== A0A0D9SB97 60S ribosomal protein L36 in Chlorocebus sabaeus ==

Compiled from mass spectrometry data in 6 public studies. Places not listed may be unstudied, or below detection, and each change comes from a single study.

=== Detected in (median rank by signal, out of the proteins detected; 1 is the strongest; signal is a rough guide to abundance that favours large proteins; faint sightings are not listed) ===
- COS-7 cells — #99 of 7900 (1 study)
- Vero E6 cells (Chlorocebus sabaeus with Severe acute respiratory syndrome coronavirus 2) — #690 of 4300 (5 studies, 420 to 3300)
- Vero E6 cells — #2200 of 5100 (2 studies, 800 to 3600)